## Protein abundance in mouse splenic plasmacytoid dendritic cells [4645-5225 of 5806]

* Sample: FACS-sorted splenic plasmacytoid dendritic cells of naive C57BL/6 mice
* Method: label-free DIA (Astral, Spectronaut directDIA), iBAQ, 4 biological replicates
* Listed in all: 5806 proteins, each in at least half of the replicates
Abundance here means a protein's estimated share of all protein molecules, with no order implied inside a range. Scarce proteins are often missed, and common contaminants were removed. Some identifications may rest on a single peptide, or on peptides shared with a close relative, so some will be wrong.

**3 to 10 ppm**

| Symbol | Protein id |
| --- | --- |
| Abcb10 | Q9JI39 |
| Abcb1a | P21447 |
| Abcd3 | P55096 |
| Abhd4 | Q8VD66 |
| Adcy7 | P51829 |
| Adgre1 | Q61549 |
| Afg1l | Q3V384 |
| Agl | F8VPN4 |
| Agpat2 | Q8K3K7 |
| Akap11 | E9Q777 |
| Aldh1a1 | P24549 |
| Aldh1l1 | Q8R0Y6 |
| Alg12 | Q8VDB2 |
| Alkbh7 | Q9D6Z0 |
| Als2 | Q920R0 |
| Anapc7 | Q9WVM3 |
| Ankrd10 | Q99LW0 |
| Ankrd27 | Q3UMR0 |
| Ankrd28 | Q505D1 |
| Ankzf1 | Q80UU1 |
| Antxr2 | Q6DFX2 |
| Ap4m1 | Q9JKC7 |
| Ap5m1 | Q8BJ63 |
| Aph1a | Q8BVF7 |
| Arf2 | Q8BSL7 |
| Arhgap5 | P97393 |
| Arhgap6 | O54834 |
| Arhgef11 | Q68FM7 |
| Arid2 | E9Q7E2 |
| Armh3 | Q6PD19 |
| Arsa | P50428 |
| Ascc3 | E9PZJ8 |
| Asns | Q61024 |
| Atad2 | Q8CDM1 |
| Atp11c | Q9QZW0 |
| Atp13a2 | Q9CTG6 |
| Atp2c1 | Q80XR2 |
| Atp6v0a2 | P15920 |
| Atp7a | Q64430 |
| Atxn1l | P0C7T6 |
| Aven | Q9D9K3 |
| Bcas3 | Q8CCN5 |
| Bicra | F8VPZ9 |
| Birc2 | Q62210 |
| Bltp3b | A2RSJ4 |
| Brd7 | O88665 |
| Brf1 | Q8CFK2 |
| Bst1 | Q64277 |
| C1qb | P14106 |
| Cacul1 | Q8R0X2 |
| Camk1 | Q91YS8 |
| Camlg | P49070 |
| Cand2 | Q6ZQ73 |
| Card6 | E9PWH2 |
| Carmil2 | Q3V3V9 |
| Ccdc174 | Q3U155 |
| Ccnl2 | Q9JJA7 |
| Ccr5 | P51682 |
| Ccsap | Q8QZT2 |
| Cd5l | Q9QWK4 |
| Cd9 | P40240 |
| Cdca7l | Q922M5 |
| Ceacam2 | Q925P2 |
| Cep135 | Q6P5D4 |
| Cep192 | E9Q4Y4 |
| Ces1d | Q8VCT4 |
| Cic | Q924A2 |
| Cluh | Q5SW19 |
| Cnst | Q8CBC4 |
| Cntrl | A2AL36 |
| Col1a1 | P11087 |
| Col1a2 | Q01149 |
| Commd6 | Q3V4B5 |
| Coq8a | Q60936 |
| Coq8b | Q566J8 |
| Cpm | Q80V42 |
| Cript | O70333 |
| Csad | Q9DBE0 |
| Csf1r | P09581 |
| Ctif | Q6PEE2 |
| Ctnnd1 | P30999 |
| Ctso | Q8BM88 |
| Ctsw | P56203 |
| Cyb5d2 | Q5SSH8 |
| Cyp27a1 | Q9DBG1 |
| Ddx10 | Q80Y44 |
| Ddx19b | Q8R3C7 |
| Ddx3y | Q62095 |
| Ddx59 | Q9DBN9 |
| Decr2 | Q9WV68 |
| Dgat1 | Q9Z2A7 |
| Dhx34 | Q9DBV3 |
| Dhx40 | Q6PE54 |
| Dicer1 | Q8R418 |
| Dip2b | Q3UH60 |
| Dmxl1 | Q6PNC0 |
| Dnajc16 | Q80TN4 |
| Dnajc21 | E9Q8D0 |
| Dnajc30 | P59041 |
| Dph1 | Q5NCQ5 |
| Dph2 | Q9CR25 |
| Dxo | O70348 |
| Ecm1 | Q61508 |
| Edem2 | Q8BJT9 |
| Eif2ak3 | Q9Z2B5 |
| Ell | O08856 |
| Elovl1 | Q9JLJ5 |
| Elp6 | Q8BK75 |
| Eng | Q63961 |
| Ep300 | B2RWS6 |
| Epc1 | Q8C9X6 |
| Esf1 | Q3V1V3 |
| Ets1 | P27577 |
| Evi2a | P20934 |
| Evpl | Q9D952 |
| Exoc6b | A6H5Z3 |
| Fam151b | D3YUE4 |
| Fars2 | Q99M01 |
| Fcgr3 | P08508 |
| Fcgr4 | A0A0B4J1G0 |
| Fchsd1 | Q6PFY1 |
| Fcsk | Q7TMC8 |
| Fiz1 | Q9WTJ4 |
| Foxj2 | Q9ES18 |
| Fyb2 | A2A995 |
| Gca | Q8VC88 |
| Gcfc2 | Q8BKT3 |
| Gigyf1 | Q99MR1 |
| Gimap5 | Q8BWF2 |
| Gipc3 | Q8R5M0 |
| Glmn | Q8BZM1 |
| Gna15 | P30678 |
| Golga4 | Q91VW5 |
| Gpatch1 | Q9DBM1 |
| Gramd1b | Q80TI0 |
| Gtf2h1 | Q9DBA9 |
| Gtpbp3 | Q923K4 |
| Haus1 | Q8BHX1 |
| Haus4 | Q8BFT2 |
| Haus5 | Q9D786 |
| Hdac5 | Q9Z2V6 |
| Heatr6 | Q6P1G0 |
| Hemgn | Q9ERZ0 |
| Hemk2 | Q6SKR2 |
| Higd1a | Q9JLR9 |
| Homer3 | Q99JP6 |
| Hs2st1 | Q8R3H7 |
| Iap | P03975 |
| IGHG2 | A0A4E9G461 |
| IGHG4 | A0A4E9FU10 |
| Iglc2 | P01844 |
| Ing3 | Q8VEK6 |
| Irgq | Q8VIM9 |
| Itfg1 | Q99KW9 |
| Jakmip1 | Q8BVL9 |
| Jmjd1c | Q69ZK6 |
| Kank2 | Q8BX02 |
| Kat2a | Q9JHD2 |
| Kifc1 | Q9QWT9 |
| Kmt2b | O08550 |
| Kyat1 | Q8BTY1 |
| Lage3 | Q9CR70 |
| Lgals8 | Q9JL15 |
| Limk1 | P53668 |
| Lonp2 | Q9DBN5 |
| Lrrc8c | Q8R502 |
| Lsm14b | Q8CGC4 |
| Ltv1 | Q6NSQ7 |
| Mafg | O54790 |
| Map3k2 | Q61083 |
| Map3k3 | Q61084 |
| Map4k4 | P97820 |
| Mars2 | Q499X9 |
| Mbnl3 | Q8R003 |
| Mcrs1 | Q99L90 |
| Med27 | Q9DB40 |
| Mettl13 | Q91YR5 |
| Mettl21A | Q9CQL0 |
| Mfn1 | Q811U4 |
| Mgmt | P26187 |
| Mgst3 | Q9CPU4 |
| Mief1 | Q8BGV8 |
| Mindy3 | Q9CV28 |
| Mipep | A6H611 |
| Mlh1 | Q9JK91 |
| Mlkl | Q9D2Y4 |
| Mlst8 | Q9DCJ1 |
| Mob3b | Q8VE04 |
| Mrpl10 | Q3TBW2 |
| Mrpl2 | Q9D773 |
| Mrpl32 | Q9DCI9 |
| Mrps18c | Q8R2L5 |
| Mt-Cyb | P00158 |
| mt-Nd2 | P03893 |
| Mtg1 | Q8R2R6 |
| Myo1d | Q5SYD0 |
| Nabp1 | Q8BGW5 |
| Naip2 | Q9QUK4 |
| Ncaph | Q8C156 |
| Ncoa2 | Q61026 |
| Ncoa6 | Q9JL19 |
| Ncor2 | Q9WU42 |
| Ndc1 | Q8VCB1 |
| Ndrg1 | Q62433 |
| Ndufb8 | Q9D6J5 |
| Nedd1 | P33215 |
| Nemp2 | Q8CB65 |
| Nenf | Q9CQ45 |
| Nfrkb | Q6PIJ4 |
| Nfxl1 | E9Q8I7 |
| Nhlrc3 | Q8CCH2 |
| Nktr | P30415 |
| Nop14 | Q8R3N1 |
| Nrgn | P60761 |
| Nrp1 | P97333 |
| Nsun6 | Q7TS68 |
| Oasl2 | Q9Z2F2 |
| Ogfod3 | Q9D136 |
| Osbpl5 | Q9ER64 |
| Otud7b | B2RUR8 |
| P01786 | P01786 |
| Pabir1 | Q9DB52 |
| Pag1 | Q3U1F9 |
| Pan2 | Q8BGF7 |
| Pdzd4 | Q9QY39 |
| Pgap1 | Q3UUQ7 |
| Pgpep1 | Q9ESW8 |
| Phf1 | Q9Z1B8 |
| Pik3r5 | Q5SW28 |
| Pla2g4a | P47713 |
| Plpp6 | Q9D4F2 |
| Plxnc1 | Q9QZC2 |
| Pnliprp2 | P17892 |
| Pnpla8 | Q8K1N1 |
| Poc5 | Q9DBS8 |
| Polr1d | P97304 |
| Polr3a | B2RXC6 |
| Polr3d | Q91WD1 |
| Polr3h | Q9D2C6 |
| Pop4 | Q9CR08 |
| Ppm1l | Q8BHN0 |
| Ppp2r2d | Q925E7 |
| Ppp6r2 | Q8R3Q2 |
| Ppt2 | O35448 |
| Prdm2 | A2A7B5 |
| Prg3 | Q9JL95 |
| Prkd3 | Q8K1Y2 |
| Prkdc | P97313 |
| Ptgis | O35074 |
| Q3U6N9 | Q3U6N9 |
| Rab12 | P35283 |
| Rab39a | Q8BHD0 |
| Rad54l2 | Q99NG0 |
| Rasa2 | P58069 |
| Rbm43 | Q99J64 |
| Rcbtb1 | Q6NXM2 |
| Rcbtb2 | Q99LJ7 |
| Rictor | Q6QI06 |
| Riok3 | Q9DBU3 |
| Riox1 | Q9JJF3 |
| Ripk2 | P58801 |
| Rmnd5a | Q80YQ8 |
| Rnf214 | Q8BFU3 |
| RO60 | O08848 |
| Rpain | Q9CWY9 |
| Rrad | O88667 |
| Rrm1 | P07742 |
| Rusf1 | Q91W34 |
| Satb1 | Q60611 |
| Scamp1 | Q8K021 |
| Scrn3 | Q3TMH2 |
| Secisbp2 | Q3U1C4 |
| Sema4d | O09126 |
| Senp1 | P59110 |
| Serpina1b | P22599 |
| Serpinb5 | P70124 |
| Serpine2 | Q07235 |
| Sh2d3c | Q9QZS8 |
| Siglec10 | Q80ZE3 |
| Slc12a2 | P55012 |
| Slc12a6 | Q924N4 |
| Slc22a12 | Q8CFZ5 |
| Slc25a44 | Q8BGF9 |
| Slc28a2 | O88627 |
| Slc30a6 | Q8BJM5 |
| Slc9a6 | A1L3P4 |
| Slfn1 | Q9Z0I7 |
| Smg6 | P61406 |
| Smug1 | Q6P5C5 |
| Smyd3 | Q9CWR2 |
| Snx11 | Q91WL6 |
| Sorl1 | O88307 |
| Spen | Q62504 |
| Spg11 | Q3UHA3 |
| Spg7 | Q3ULF4 |
| Sphk2 | Q9JIA7 |
| Spns1 | Q8R0G7 |
| Sppl2a | Q9JJF9 |
| Srgap2 | Q91Z67 |
| St3gal1 | P54751 |
| St3gal4 | Q91Y74 |
| Stk11 | Q9WTK7 |
| Sytl1 | Q99N80 |
| Tada2b | D3Z4Z0 |
| Taf9 | Q8VI33 |
| Taok2 | Q6ZQ29 |
| Tbc1d4 | Q8BYJ6 |
| Tbrg1 | Q3UB74 |
| Tcf7 | Q00417 |
| Tdp1 | Q8BJ37 |
| Tefm | Q5SSK3 |
| Terf1 | P70371 |
| Tespa1 | Q3U132 |
| Tfb1m | Q8JZM0 |
| Tfdp1 | Q08639 |
| Tfpt | Q3U1J1 |
| Tgfbrap1 | Q3UR70 |
| Thap12 | Q9CUX1 |
| Thumpd2 | Q9CZB3 |
| Tigd2 | Q0VBL1 |
| Tjp2 | Q9Z0U1 |
| Tkfc | Q8VC30 |
| Tm6sf1 | P58749 |
| Tmco6 | Q8BQX5 |
| Tmed11 | Q9D2R4 |
| Tmem147 | Q9CQG6 |
| Tmem38b | Q9DAV9 |
| Top2a | Q01320 |
| Tor4a | Q8BH02 |
| Traf6 | P70196 |
| Trip4 | Q9QXN3 |
| Trmt10a | Q8C1Z8 |
| Tsen2 | Q6P7W5 |
| Ttf1 | Q62187 |
| Ttpal | Q9D3D0 |
| Tubgcp4 | Q9D4F8 |
| Txndc11 | Q8K2W3 |
| Txndc15 | Q6P6J9 |
| Tyw1 | Q8BJM7 |
| Tyw5 | A2RSX7 |
| Ube2j2 | Q6P073 |
| Ubr1 | O70481 |
| Uhrf2 | Q7TMI3 |
| Ulk3 | Q3U3Q1 |
| Urb1 | Q571H0 |
| Usp13 | Q5BKP2 |
| Utp25 | Q8BTT6 |
| Vmp1 | Q99KU0 |
| Vps37b | Q8R0J7 |
| Vtn | P29788 |
| Wbp4 | Q61048 |
| Zbtb11 | G5E8B9 |
| Zbtb33 | Q8BN78 |
| Zc3h10 | Q8R205 |
| Zfp36l2 | P23949 |
| Zfyve1 | Q810J8 |
| Zfyve26 | Q5DU37 |
| Znf771 | Q8BJ90 |

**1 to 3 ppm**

| Gene | Accession |
| --- | --- |
| Aasdhppt | Q9CQF6 |
| Abcc1 | O35379 |
| Abhd15 | Q5F2F2 |
| Acbd6 | Q9D061 |
| Adam11 | Q9R1V4 |
| Adat1 | Q9JHI2 |
| Adat3 | Q6PAT0 |
| Ahsp | Q9CY02 |
| Ak6 | Q8VCP8 |
| Alox5 | P48999 |
| Ammecr1 | Q9JHT5 |
| Ankrd17 | Q99NH0 |
| Ap4b1 | Q9WV76 |
| Ap4e1 | Q80V94 |
| Arfip2 | Q8K221 |
| Arhgap24 | Q8C4V1 |
| Arhgef18 | Q6P9R4 |
| Atf2 | P16951 |
| Aurkaip1 | Q9DCJ7 |
| Bach1 | P97302 |
| Bag3 | Q9JLV1 |
| Bcl2l14 | Q9CPT0 |
| Bfar | Q8R079 |
| Bscl2 | Q9Z2E9 |
| C1galt1c1 | Q9JMG2 |
| C1qc | Q02105 |
| Card10 | P58660 |
| Card9 | A2AIV8 |
| Casp9 | Q8C3Q9 |
| Cbx6 | Q9DBY5 |
| Cd244 | Q07763 |
| Cd40 | P27512 |
| Cd5 | P13379 |
| Cd72 | P21855 |
| Cep131 | Q62036 |
| Cep250 | Q60952 |
| Chd7 | A2AJK6 |
| Chek2 | Q9Z265 |
| Cln6 | Q3U466 |
| COA4 | Q8BT51 |
| Cr2 | P19070 |
| Csnk1g1 | Q8BTH8 |
| Ctu1 | Q99J10 |
| Cyp4f14 | Q9EP75 |
| Dclre1c | Q8K4J0 |
| Dennd1a | Q8K382 |
| Dhps | Q3TXU5 |
| Dnajc25 | A2ALW5 |
| Dock9 | Q8BIK4 |
| Dusp11 | Q6NXK5 |
| Ecd | Q9CS74 |
| Egfr | Q01279 |
| Emb | P21995 |
| Emp3 | O35912 |
| Emsy | Q8BMB0 |
| Ern1 | Q9EQY0 |
| Evi5 | P97366 |
| Faah | O08914 |
| Fam118b | Q8C569 |
| Fam241a | Q9CZL2 |
| Fbxo28 | Q8BIG4 |
| Fcn1 | O70165 |
| Ferry3 | Q91YN0 |
| Fhl1 | P97447 |
| Fkbpl | O35450 |
| Flcn | Q8QZS3 |
| Flt3 | Q00342 |
| Fntb | Q8K2I1 |
| Galm | Q8K157 |
| Gapdhs | Q64467 |
| Ghdc | Q99J23 |
| Gins3 | Q9CY94 |
| Gla | P51569 |
| Glce | Q9EPS3 |
| Gle1 | Q8R322 |
| Gng2 | P63213 |
| Gorasp1 | Q91X51 |
| Gpr107 | Q8BUV8 |
| Gstt1 | Q64471 |
| Haus3 | Q8QZX2 |
| Haus7 | Q8BKT8 |
| Heca | Q3V1N5 |
| Hpx | Q91X72 |
| Ibtk | Q6ZPR6 |
| Igfbp7 | Q61581 |
| Inpp4b | Q6P1Y8 |
| Irf2bpl | Q8K3X4 |
| Itga6 | Q61739 |
| Itga9 | B8JK39 |
| Jak2 | Q62120 |
| Kansl1 | Q80TG1 |
| Kansl3 | A2RSY1 |
| Kat6a | Q8BZ21 |
| Katna1 | Q9WV86 |
| Kif15 | Q6P9L6 |
| Kmt2d | Q6PDK2 |
| Kpna2 | P52293 |
| Kptn | Q8VCX6 |
| Krt7 | Q9DCV7 |
| Lck | P06240 |
| Lef1 | P27782 |
| Lhpp | Q9D7I5 |
| Lifr | P42703 |
| Lig4 | Q8BTF7 |
| Lrp1 | Q91ZX7 |
| Lrrc1 | Q80VQ1 |
| Lrrc20 | Q8CI70 |
| Lrrc41 | Q8K1C9 |
| Maged1 | Q9QYH6 |
| Map1lc3a | Q91VR7 |
| Map3k1 | P53349 |
| Mapk8 | Q91Y86 |
| Mcm3ap | Q9WUU9 |
| Mocs1 | Q5RKZ7 |
| Morc2a | Q69ZX6 |
| Mpnd | Q3TV65 |
| Mrm1 | Q99J25 |
| Mrtfa | Q8K4J6 |
| Mrtfb | P59759 |
| Msantd2 | Q6NZR2 |
| Msh3 | P13705 |
| Mthfr | Q9WU20 |
| Mzt2 | Q9CQ25 |
| Ncapg2 | Q6DFV1 |
| Nfx1 | B1AY10 |
| Nin | Q61043 |
| Nlrp10 | Q8CCN1 |
| Nol10 | Q5RJG1 |
| Nom1 | Q3UFM5 |
| Nprl3 | Q8VIJ8 |
| Nsun5 | Q8K4F6 |
| Nt5dc3 | Q3UHB1 |
| Oas3 | Q8VI93 |
| Ogfrl1 | Q8VE52 |
| Olfm4 | Q3UZZ4 |
| Orc2 | Q60862 |
| Pagr1a | Q99L02 |
| Pak4 | Q8BTW9 |
| Papss2 | O88428 |
| Pex16 | Q91XC9 |
| Pex3 | Q9QXY9 |
| Phf12 | Q5SPL2 |
| Phka2 | Q8BWJ3 |
| Pigo | Q9JJI6 |
| Pik3cb | Q8BTI9 |
| Pip4p2 | Q9CZX7 |
| Pklr | P53657 |
| Polr1a | O35134 |
| Polr1b | P70700 |
| Polr3b | P59470 |
| Ppm1d | Q9QZ67 |
| Prdm10 | Q3UTQ7 |
| Prkci | Q62074 |
| Prmt7 | Q922X9 |
| Q9CQ90 | Q9CQ90 |
| R3hcc1l | Q8BJM3 |
| Rab11fip5 | Q8R361 |
| Rabepk | Q8VCH5 |
| Rad17 | Q6NXW6 |
| Rb1 | P13405 |
| Recql5 | Q8VID5 |
| Reg1 | P43137 |
| Rhoh | Q9D3G9 |
| Rnf121 | Q8R1Z9 |
| Rnf135 | Q9CWS1 |
| Rnf169 | E9Q7F2 |
| Samd1 | D3YXK1 |
| Saraf | Q8R3Q0 |
| Scap | Q6GQT6 |
| Secisbp2l | Q6A098 |
| Sell | P18337 |
| Setx | A2AKX3 |
| Sh2d1b | O35324 |
| Sh3bp5l | Q99LH9 |
| Sirt3 | Q8R104 |
| Slc16a3 | P57787 |
| Slc31a1 | Q8K211 |
| Slc35a2 | Q9R0M8 |
| Slc38a1 | Q8K2P7 |
| Slc43a2 | Q8CGA3 |
| Smad3 | Q8BUN5 |
| Smg5 | Q6ZPY2 |
| Smg9 | Q9DB90 |
| Sorbs2 | Q3UTJ2 |
| Sp4 | Q62445 |
| Spata13 | Q5DU57 |
| Spryd7 | Q3TFQ1 |
| Sptb | P15508 |
| Srfbp1 | Q9CZ91 |
| Ss18 | Q62280 |
| St8sia4 | Q64692 |
| Stx11 | Q9D3G5 |
| Sumf1 | Q8R0F3 |
| Szt2 | A2A9C3 |
| Tbc1d20 | Q9D9I4 |
| Tdp2 | Q9JJX7 |
| Tdrd7 | Q8K1H1 |
| Tecpr1 | Q80VP0 |
| Telo2 | Q9DC40 |
| Thada | A8C756 |
| Tlr3 | Q99MB1 |
| Tmem104 | Q3TB48 |
| Tmem120a | Q8C1E7 |
| Tmem175 | Q9CXY1 |
| Tmem223 | Q9CQE2 |
| Tmem41a | Q9D8U2 |
| Tmem41b | Q8K1A5 |
| Tnks1bp1 | P58871 |
| Trim32 | Q8CH72 |
| Tspan31 | Q9CQ88 |
| Ubl3 | Q9Z2M6 |
| Upf3a | Q3ULJ3 |
| Usp38 | Q8BW70 |
| Vcpkmt | Q8C436 |
| Wdr24 | Q8CFJ9 |
| Wdr41 | Q3UDP0 |
| Wwp2 | Q9DBH0 |
| Zbtb1 | Q91VL9 |
| Zbtb14 | Q08376 |
| Zfyve16 | Q80U44 |
| Znf263 | Q8CF60 |
| Znf691 | Q3TDE8 |
| Zyg11b | Q3UFS0 |